## ZMPSTE24 (zinc metallopeptidase STE24) in Equus caballus

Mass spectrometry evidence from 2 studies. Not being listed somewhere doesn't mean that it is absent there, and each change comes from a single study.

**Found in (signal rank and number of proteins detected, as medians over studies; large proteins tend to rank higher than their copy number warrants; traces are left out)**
myofibroblasts [no. 2000 of 3200 (1 study)]
left ventricle [no. 2400 of 4500 (1 study)]
right atrium [no. 2600 of 4800 (1 study)]
right ventricle [no. 2700 of 4600 (1 study)]
left atrium [no. 3100 of 4500 (1 study)]